**Proteins near wild-type Myomaker in differentiating mouse myoblasts, by APEX2 proximity labeling (rows 1–211 of 1267)**

Myomaker is a multipass membrane protein that myoblasts need to fuse during muscle formation. Mouse myoblasts expressing Myomaker fused to the biotinylating peroxidase APEX2 were switched to differentiation medium, which prompts them to start fusing. Biotinylated proteins captured on streptavidin were compared with captures from cells that had not undergone the labeling reaction.

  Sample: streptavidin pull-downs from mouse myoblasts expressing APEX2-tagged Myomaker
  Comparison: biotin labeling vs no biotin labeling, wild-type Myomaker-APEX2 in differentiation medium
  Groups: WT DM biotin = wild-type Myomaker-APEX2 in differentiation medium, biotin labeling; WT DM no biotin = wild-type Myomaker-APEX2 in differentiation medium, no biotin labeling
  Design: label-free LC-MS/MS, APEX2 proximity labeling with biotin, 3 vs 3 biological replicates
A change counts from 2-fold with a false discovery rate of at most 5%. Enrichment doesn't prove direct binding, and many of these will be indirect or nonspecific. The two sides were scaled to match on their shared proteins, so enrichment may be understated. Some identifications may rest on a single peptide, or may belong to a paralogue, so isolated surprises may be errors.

Of 3913 proteins compared, 1267 were enriched.

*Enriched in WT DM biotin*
  Cd34 – Hematopoietic progenitor cell antigen CD34 [Q64314] — 730-fold, 3/3 agree, q=9e-07
  Clcc1 – Chloride channel CLIC-like protein 1 [Q99LI2] — 490-fold, 3/3 agree, q=6e-06
  Calu – Calumenin [O35887] — 370-fold, 3/3 agree, q=2e-05
  Aaas – Aladin [P58742] — 180-fold, 3/3 agree, q=1e-06
  Plcb3 – 1-phosphatidylinositol 4,5-bisphosphate phosphodiesterase beta-3 [P51432] — 180-fold, 3/3 agree, q=2e-05
  Ttc17 – Tetratricopeptide repeat protein 17 [E9PVB5] — 180-fold, 3/3 agree, q=8e-06
  Frs2 – Fibroblast growth factor receptor substrate 2 [Q8C180] — 170-fold, 3/3 agree, q=1e-05
  Cd151 – CD151 antigen [O35566] — 170-fold, 3/3 agree, q=1e-05
  Smad1 – Mothers against decapentaplegic homolog 1 [P70340] — 120-fold, 3/3 agree, q=1e-05
  Kirrel1 – Kin of IRRE-like protein 1 [Q80W68] — 110-fold, 3/3 agree, q=7e-06
  Notch2 – Neurogenic locus notch homolog protein 2 [O35516] — 100-fold, 3/3 agree, q=0.0001
  Nid2 – Nidogen-2 [O88322] — 96-fold, 3/3 agree, q=2e-06
  Insr – Insulin receptor [P15208] — 87-fold, 3/3 agree, q=3e-05
  Plekho2 – Pleckstrin homology domain-containing family O member 2 [Q8K124] — 84-fold, 3/3 agree, q=0.0009
  Neo1 – Neogenin [P97798] — 84-fold, 3/3 agree, q=0.0004
  Bag5 – BAG family molecular chaperone regulator 5 [Q8CI32] — 82-fold, 3/3 agree, q=5e-06
  Rock1 – Rho-associated protein kinase 1 [P70335] — 80-fold, 3/3 agree, q=6e-06
  Col3a1 – Collagen alpha-1(III) chain [P08121] — 78-fold, 3/3 agree, q=1e-06
  Mcoln1 – Mucolipin-1 [Q99J21] — 76-fold, 3/3 agree, q=5e-06
  Erp29 – Endoplasmic reticulum resident protein 29 [P57759] — 74-fold, 3/3 agree, q=2e-05
  Cd47 – Leukocyte surface antigen CD47 [Q61735] — 70-fold, 3/3 agree, q=4e-06
  Tmed9 – Transmembrane emp24 domain-containing protein 9 [Q99KF1] — 69-fold, 3/3 agree, q=0.0002
  Itgb5 – Integrin beta-5 [O70309] — 69-fold, 3/3 agree, q=2e-05
  Rela – Transcription factor p65 [Q04207] — 68-fold, 3/3 agree, q=0.0001
  Mcm3ap – Germinal-center associated nuclear protein [Q9WUU9] — 68-fold, 3/3 agree, q=0.001
  Vps37c – Vacuolar protein sorting-associated protein 37C [Q8R105] — 65-fold, 3/3 agree, q=2e-05
  Ugp2 – UTP--glucose-1-phosphate uridylyltransferase [Q91ZJ5] — 60-fold, 3/3 agree, q=0.001
  Cacna1s – Voltage-dependent L-type calcium channel subunit alpha-1S [Q02789] — 60-fold, 3/3 agree, q=0.009
  Arhgap28 – Rho GTPase-activating protein 28 [Q8BN58] — 58-fold, 3/3 agree, q=0.0005
  Fads1 – Acyl-CoA (8-3)-desaturase [Q920L1] — 56-fold, 3/3 agree, q=9e-07
  Cacna2d1 – Voltage-dependent calcium channel subunit alpha-2/delta-1 [O08532] — 50-fold, 3/3 agree, q=2e-05
  Mesd – LRP chaperone MESD [Q9ERE7] — 50-fold, 3/3 agree, q=0.005
  Cep170 – Centrosomal protein of 170 kDa [Q6A065] — 48-fold, 3/3 agree, q=0.0001
  Notch3 – Neurogenic locus notch homolog protein 3 [Q61982] — 47-fold, 3/3 agree, q=3e-05
  Plscr3 – Phospholipid scramblase 3 [Q9JIZ9] — 47-fold, 3/3 agree, q=4e-06
  Endod1 – Endonuclease domain-containing 1 protein [Q8C522] — 47-fold, 3/3 agree, q=9e-05
  Dcn – Decorin [P28654] — 46-fold, 3/3 agree, q=0.0002
  Otud7b – OTU domain-containing protein 7B [B2RUR8] — 46-fold, 3/3 agree, q=0.0001
  Ezr – Ezrin [P26040] — 46-fold, 3/3 agree, q=1e-06
  Ago2 – Protein argonaute-2 [Q8CJG0] — 46-fold, 3/3 agree, q=4e-05
  Itgb1 – Integrin beta-1 [P09055] — 45-fold, 3/3 agree, q=0.0002
  Rnf170 – E3 ubiquitin-protein ligase RNF170 [Q8CBG9] — 43-fold, 3/3 agree, q=0.0001
  C1qtnf3 – Complement C1q tumor necrosis factor-related protein 3 [Q9ES30] — 43-fold, 3/3 agree, q=9e-07
  Crkl – Crk-like protein [P47941] — 43-fold, 3/3 agree, q=2e-05
  Naca – Nascent polypeptide-associated complex subunit alpha, muscle-specific form [P70670] — 43-fold, 3/3 agree, q=1e-06
  Prrc2a – Protein PRRC2A [Q7TSC1] — 42-fold, 3/3 agree, q=0.002
  P4ha1 – Prolyl 4-hydroxylase subunit alpha-1 [Q60715] — 42-fold, 3/3 agree, q=5e-05
  Cdv3 – Protein CDV3 [Q4VAA2] — 39-fold, 3/3 agree, q=0.01
  Pdgfrb – Platelet-derived growth factor receptor beta [P05622] — 38-fold, 3/3 agree, q=9e-05
  Arhgef12 – Rho guanine nucleotide exchange factor 12 [Q8R4H2] — 38-fold, 3/3 agree, q=7e-06
  Nucb1 – Nucleobindin-1 [Q02819] — 37-fold, 3/3 agree, q=0.0007
  Palm – Paralemmin-1 [Q9Z0P4] — 37-fold, 3/3 agree, q=8e-07
  Col5a1 – Collagen alpha-1(V) chain [O88207] — 37-fold, 3/3 agree, q=3e-05
  Col12a1 – Collagen alpha-1(XII) chain [Q60847] — 36-fold, 3/3 agree, q=4e-06
  Itga3 – Integrin alpha-3 [Q62470] — 35-fold, 3/3 agree, q=5e-06
  Sigmar1 – Sigma non-opioid intracellular receptor 1 [O55242] — 35-fold, 3/3 agree, q=0.003
  Abi1 – Abl interactor 1 [Q8CBW3] — 35-fold, 3/3 agree, q=0.0001
  Ubap2 – Ubiquitin-associated protein 2 [Q91VX2] — 34-fold, 3/3 agree, q=0.02
  Ccdc8 – Coiled-coil domain-containing protein 8 homolog [D3YZV8] — 33-fold, 3/3 agree, q=0.003
  Itga5 – Integrin alpha-5 [P11688] — 33-fold, 3/3 agree, q=9e-07
  Rcn1 – Reticulocalbin-1 [Q05186] — 33-fold, 3/3 agree, q=3e-06
  Ptgfrn – Prostaglandin F2 receptor negative regulator [Q9WV91] — 32-fold, 3/3 agree, q=0.04
  Mia3 – Transport and Golgi organization protein 1 homolog [Q8BI84] — 32-fold, 3/3 agree, q=4e-06
  Lpp – Lipoma-preferred partner homolog [Q8BFW7] — 32-fold, 3/3 agree, q=9e-07
  Atxn2l – Ataxin-2-like protein [Q7TQH0] — 31-fold, 3/3 agree, q=0.01
  Pdia4 – Protein disulfide-isomerase A4 [P08003] — 31-fold, 3/3 agree, q=5e-05
  Cp – Ceruloplasmin [Q61147] — 31-fold, 3/3 agree, q=7e-05
  Cdh2 – Cadherin-2 [P15116] — 30-fold, 3/3 agree, q=0.0001
  Ckap4 – Cytoskeleton-associated protein 4 [Q8BMK4] — 30-fold, 3/3 agree, q=8e-07
  Jph2 – Junctophilin-2 [Q9ET78] — 30-fold, 3/3 agree, q=0.008
  Plscr1 – Phospholipid scramblase 1 [Q9JJ00] — 30-fold, 3/3 agree, q=0.0002
  Ephb3 – Ephrin type-B receptor 3 [P54754] — 30-fold, 3/3 agree, q=0.003
  Scamp1 – Secretory carrier-associated membrane protein 1 [Q8K021] — 30-fold, 3/3 agree, q=1e-05
  Pde4d – 3',5'-cyclic-AMP phosphodiesterase 4D [Q01063] — 30-fold, 3/3 agree, q=0.0002
  Rcn2 – Reticulocalbin-2 [Q8BP92] — 29-fold, 3/3 agree, q=0.0001
  Lpin3 – Phosphatidate phosphatase LPIN3 [Q99PI4] — 29-fold, 3/3 agree, q=0.009
  Lrrc17 – Leucine-rich repeat-containing protein 17 [Q9CXD9] — 29-fold, 3/3 agree, q=4e-05
  Ppp1r12c – Protein phosphatase 1 regulatory subunit 12C [Q3UMT1] — 29-fold, 3/3 agree, q=0.0001
  Txndc5 – Thioredoxin domain-containing protein 5 [Q91W90] — 28-fold, 3/3 agree, q=8e-07
  Emilin2 – EMILIN-2 [Q8K482] — 28-fold, 3/3 agree, q=0.01
  Pofut1 – GDP-fucose protein O-fucosyltransferase 1 [Q91ZW2] — 28-fold, 3/3 agree, q=7e-05
  Wasf2 – Actin-binding protein WASF2 [Q8BH43] — 28-fold, 3/3 agree, q=9e-06
  Ppp1r9b – Neurabin-2 [Q6R891] — 27-fold, 3/3 agree, q=0.001
  Tmem43 – Transmembrane protein 43 [Q9DBS1] — 27-fold, 3/3 agree, q=2e-06
  Efnb1 – Ephrin-B1 [P52795] — 27-fold, 3/3 agree, q=0.0003
  Kifbp – KIF-binding protein [Q6ZPU9] — 27-fold, 3/3 agree, q=0.001
  Cdc42bpa – Serine/threonine-protein kinase MRCK alpha [Q3UU96] — 27-fold, 3/3 agree, q=8e-05
  Stk17b – Serine/threonine-protein kinase 17B [Q8BG48] — 26-fold, 3/3 agree, q=0.0001
  Ccpg1 – Cell cycle progression protein 1 [Q640L3] — 26-fold, 3/3 agree, q=9e-05
  Smg1 – Serine/threonine-protein kinase SMG1 [Q8BKX6] — 26-fold, 3/3 agree, q=0.002
  Pex5 – Peroxisomal targeting signal 1 receptor [O09012] — 26-fold, 3/3 agree, q=0.0003
  Col1a2 – Collagen alpha-2(I) chain [Q01149] — 26-fold, 3/3 agree, q=3e-05
  Fstl1 – Follistatin-related protein 1 [Q62356] — 26-fold, 3/3 agree, q=0.0009
  Lamb2 – Laminin subunit beta-2 [Q61292] — 26-fold, 3/3 agree, q=0.0001
  Slc12a2 – Solute carrier family 12 member 2 [P55012] — 26-fold, 3/3 agree, q=0.008
  Igf2r – Cation-independent mannose-6-phosphate receptor [Q07113] — 26-fold, 3/3 agree, q=4e-06
  Tgfb3 – Transforming growth factor beta-3 proprotein [P17125] — 26-fold, 3/3 agree, q=3e-05
  Egfr – Epidermal growth factor receptor [Q01279] — 25-fold, 3/3 agree, q=0.0002
  Plcd1 – 1-phosphatidylinositol 4,5-bisphosphate phosphodiesterase delta-1 [Q8R3B1] — 25-fold, 3/3 agree, q=2e-05
  Ccnyl1 – Cyclin-Y-like protein 1 [D3YUJ3] — 25-fold, 3/3 agree, q=9e-05
  Adamts5 – A disintegrin and metalloproteinase with thrombospondin motifs 5 [Q9R001] — 24-fold, 3/3 agree, q=0.003
  Cdon – Cell adhesion molecule-related/down-regulated by oncogenes [Q32MD9] — 24-fold, 3/3 agree, q=3e-06
  Asph – Aspartyl/asparaginyl beta-hydroxylase [Q8BSY0] — 24-fold, 3/3 agree, q=2e-06
  Musk – Muscle, skeletal receptor tyrosine-protein kinase [Q61006] — 24-fold, 3/3 agree, q=3e-05
  Wasl – Actin nucleation-promoting factor WASL [Q91YD9] — 24-fold, 3/3 agree, q=0.0001

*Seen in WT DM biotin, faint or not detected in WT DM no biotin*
  Dag1 – Dystroglycan 1 [Q62165] — 3/3 replicates
  Mydgf – Myeloid-derived growth factor [Q9CPT4] — 3/3 replicates
  Ptk7 – Inactive tyrosine-protein kinase 7 [Q8BKG3] — 3/3 replicates
  Cobll1 – Cordon-bleu protein-like 1 [Q3UMF0] — 3/3 replicates
  Nradd – Death domain-containing membrane protein NRADD [Q8CJ26] — 3/3 replicates
  Ldb3 – LIM domain-binding protein 3 [Q9JKS4] — 3/3 replicates
  Hspa1l – Heat shock 70 kDa protein 1-like [P16627] — 3/3 replicates
  Slc44a2 – Choline transporter-like protein 2 [Q8BY89] — 3/3 replicates
  Atp6ap1 – V-type proton ATPase subunit S1 [Q9R1Q9] — 3/3 replicates
  Tpm4 – Tropomyosin alpha-4 chain [Q6IRU2] — 3/3 replicates
  Tmem119 – Transmembrane protein 119 [Q8R138] — 3/3 replicates
  Lrrc36 – Leucine-rich repeat-containing protein 36 [Q3V0M2] — 3/3 replicates
  Znhit6 – Box C/D snoRNA protein 1 [Q3UFB2] — 3/3 replicates
  Creld2 – Protein disulfide isomerase Creld2 [Q9CYA0] — 3/3 replicates
  Cnpy3 – Protein canopy homolog 3 [Q9DAU1] — 3/3 replicates
  Reps1 – RalBP1-associated Eps domain-containing protein 1 [O54916] — 3/3 replicates
  Itgb3 – Integrin beta-3 [O54890] — 3/3 replicates
  Agtpbp1 – Cytosolic carboxypeptidase 1 [Q641K1] — 3/3 replicates
  Itsn1 – Intersectin-1 [Q9Z0R4] — 3/3 replicates
  Acot11 – Acyl-coenzyme A thioesterase 11 [Q8VHQ9] — 3/3 replicates
  Rbm3 – RNA-binding protein 3 [O89086] — 3/3 replicates
  Snap29 – Synaptosomal-associated protein 29 [Q9ERB0] — 3/3 replicates
  Sh2b1 – SH2B adapter protein 1 [Q91ZM2] — 3/3 replicates
  Nucb2 – Nucleobindin-2 [P81117] — 3/3 replicates
  Creld1 – Protein disulfide isomerase Creld1 [Q91XD7] — 3/3 replicates
  Rad23a – UV excision repair protein RAD23 homolog A [P54726] — 3/3 replicates
  Colec12 – Collectin-12 [Q8K4Q8] — 3/3 replicates
  Masp1 – Mannan-binding lectin serine protease 1 [P98064] — 3/3 replicates
  Lrig2 – Leucine-rich repeats and immunoglobulin-like domains protein 2 [Q52KR2] — 3/3 replicates
  Sdc1 – Syndecan-1 [P18828] — 3/3 replicates
  Dlgap4 – Disks large-associated protein 4 [B1AZP2] — 3/3 replicates
  Tppp3 – Tubulin polymerization-promoting protein family member 3 [Q9CRB6] — 3/3 replicates
  Ephb2 – Ephrin type-B receptor 2 [P54763] — 3/3 replicates
  Kcnh7 – Voltage-gated inwardly rectifying potassium channel KCNH7 [Q9ER47] — 3/3 replicates
  Gpr82 – Probable G-protein coupled receptor 82 [Q8BZR0] — 3/3 replicates
  Plscr4 – Phospholipid scramblase 4 [P58196] — 3/3 replicates
  Epn2 – Epsin-2 [Q8CHU3] — 3/3 replicates
  Nectin2 – Nectin-2 [P32507] — 3/3 replicates
  Ccdc134 – Coiled-coil domain-containing protein 134 [Q8C7V8] — 3/3 replicates
  Fkbp7 – Peptidyl-prolyl cis-trans isomerase FKBP7 [O54998] — 3/3 replicates
  Klc2 – Kinesin light chain 2 [O88448] — 3/3 replicates
  Cr1l – Complement component receptor 1-like protein [Q64735] — 3/3 replicates
  Nsfl1c – NSFL1 cofactor p47 [Q9CZ44] — 3/3 replicates
  Abi2 – Abl interactor 2 [P62484] — 3/3 replicates
  Sgca – Alpha-sarcoglycan [P82350] — 3/3 replicates
  Cdh13 – Cadherin-13 [Q9WTR5] — 3/3 replicates
  Dnajc5 – DnaJ homolog subfamily C member 5 [P60904] — 3/3 replicates
  Polr3c – DNA-directed RNA polymerase III subunit RPC3 [Q9D483] — 3/3 replicates
  Furin – Furin [P23188] — 3/3 replicates
  Tmem132a – Transmembrane protein 132A [Q922P8] — 3/3 replicates
  Prrc2b – Protein PRRC2B [Q7TPM1] — 3/3 replicates
  Acp2 – Lysosomal acid phosphatase [P24638] — 3/3 replicates
  Mvb12a – Multivesicular body subunit 12A [Q78HU3] — 3/3 replicates
  Aqp5 – Aquaporin-5 [Q9WTY4] — 3/3 replicates
  Lama3 – Laminin subunit alpha-3 [Q61789] — 3/3 replicates
  Tpbg – Trophoblast glycoprotein [Q9Z0L0] — 3/3 replicates
  Golga5 – Golgin subfamily A member 5 [Q9QYE6] — 3/3 replicates
  Shisa4 – Protein shisa-4 [Q8CA71] — 3/3 replicates
  Stip1 – Stress-induced-phosphoprotein 1 [Q60864] — 3/3 replicates
  Gns – N-acetylglucosamine-6-sulfatase [Q8BFR4] — 3/3 replicates
  Ccdc30 – Coiled-coil domain-containing protein 30 [Q8BVF4] — 3/3 replicates
  Pip4k2b – Phosphatidylinositol 5-phosphate 4-kinase type-2 beta [Q80XI4] — 3/3 replicates
  Ppp1r21 – Protein phosphatase 1 regulatory subunit 21 [Q3TDD9] — 3/3 replicates
  Tmbim1 – Protein lifeguard 3 [Q8BJZ3] — 3/3 replicates
  Enah – Protein enabled homolog [Q03173] — 3/3 replicates
  Sema6a – Semaphorin-6A [O35464] — 3/3 replicates
  Magi3 – Membrane-associated guanylate kinase, WW and PDZ domain-containing protein 3 [Q9EQJ9] — 3/3 replicates
  Ctsl – Procathepsin L [P06797] — 3/3 replicates
  Ldlr – Low-density lipoprotein receptor [P35951] — 3/3 replicates
  Actl6a – Actin-like protein 6A [Q9Z2N8] — 3/3 replicates
  Tsn – Translin [Q62348] — 3/3 replicates
  Aqp1 – Aquaporin-1 [Q02013] — 3/3 replicates
  Septin8 – Septin-8 [Q8CHH9] — 3/3 replicates
  Ncaph – Condensin complex subunit 2 [Q8C156] — 3/3 replicates
  Tmem59 – Transmembrane protein 59 [Q9QY73] — 3/3 replicates
  Nrdc – Nardilysin [Q8BHG1] — 3/3 replicates
  Lrrc8e – Volume-regulated anion channel subunit LRRC8E [Q66JT1] — 3/3 replicates
  Abl2 – Tyrosine-protein kinase ABL2 [Q4JIM5] — 3/3 replicates
  Cyb5b – Cytochrome b5 type B [Q9CQX2] — 3/3 replicates
  Tspan14 – Tetraspanin-14 [Q8QZY6] — 3/3 replicates
  Osbpl3 – Oxysterol-binding protein-related protein 3 [Q9DBS9] — 3/3 replicates
  Lmbrd1 – Lysosomal cobalamin transport escort protein LMBD1 [Q8K0B2] — 3/3 replicates
  Limd1 – LIM domain-containing protein 1 [Q9QXD8] — 3/3 replicates
  Arih1 – E3 ubiquitin-protein ligase ARIH1 [Q9Z1K5] — 3/3 replicates
  Nectin3 – Nectin-3 [Q9JLB9] — 3/3 replicates
  Itfg1 – T-cell immunomodulatory protein [Q99KW9] — 3/3 replicates
  Robo1 – Roundabout homolog 1 [O89026] — 3/3 replicates
  Cnot2 – CCR4-NOT transcription complex subunit 2 [Q8C5L3] — 3/3 replicates
  Skp1 – S-phase kinase-associated protein 1 [Q9WTX5] — 3/3 replicates
  Sync – Syncoilin [Q9EPM5] — 3/3 replicates
  Alg11 – GDP-Man:Man(3)GlcNAc(2)-PP-Dol alpha-1,2-mannosyltransferase [Q3TZM9] — 3/3 replicates
  Slc20a2 – Sodium-dependent phosphate transporter 2 [Q80UP8] — 3/3 replicates
  Lrrc1 – Leucine-rich repeat-containing protein 1 [Q80VQ1] — 3/3 replicates
  Vps37a – Vacuolar protein sorting-associated protein 37A [Q8CHS8] — 3/3 replicates
  Tpd52l2 – Tumor protein D54 [Q9CYZ2] — 3/3 replicates
  Ercc3 – General transcription and DNA repair factor IIH helicase/translocase subunit XPB [P49135] — 3/3 replicates
  Mei1 – Meiosis inhibitor protein 1 [Q9D4I2] — 3/3 replicates
  Tspan9 – Tetraspanin-9 [Q8BJU2] — 3/3 replicates
  Rev3l – DNA polymerase zeta catalytic subunit [Q61493] — 3/3 replicates
  Msln – Mesothelin [Q61468] — 3/3 replicates
  Mttp – Microsomal triglyceride transfer protein large subunit [O08601] — 3/3 replicates
  Phactr4 – Phosphatase and actin regulator 4 [Q501J7] — 3/3 replicates
  Cox4i1 – Cytochrome c oxidase subunit 4 isoform 1, mitochondrial [P19783] — 3/3 replicates
  Akap12 – A-kinase anchor protein 12 [Q9WTQ5] — 3/3 replicates
  Fcho2 – F-BAR domain only protein 2 [Q3UQN2] — 3/3 replicates
  Chrnb1 – Acetylcholine receptor subunit beta [P09690] — 3/3 replicates

Alongside endoplasmic reticulum proteins such as calumenin and ERp29, many plasma membrane and signalling proteins are enriched, including CD34, CD151, CD47, integrin beta-5, neogenin, the insulin receptor and Kirrel1. Muscle proteins such as the skeletal calcium channel subunit Cacna1s and Ldb3 reflect the differentiating state of the cells. These are neighbours of an overexpressed bait, not necessarily direct binding partners.